# Zea mays LOC100283650, Nucleoside diphosphate kinase [C0PBY7]

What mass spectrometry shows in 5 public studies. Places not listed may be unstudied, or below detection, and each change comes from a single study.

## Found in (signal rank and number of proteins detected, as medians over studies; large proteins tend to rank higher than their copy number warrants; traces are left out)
* root | #500 of 3700 (2 studies, 290 to 700)
* root (Zea mays with Herbaspirillum seropedicae) | #340 of 1000 (1 study)
* leaf | #540 of 1500 (2 studies, 520 to 550)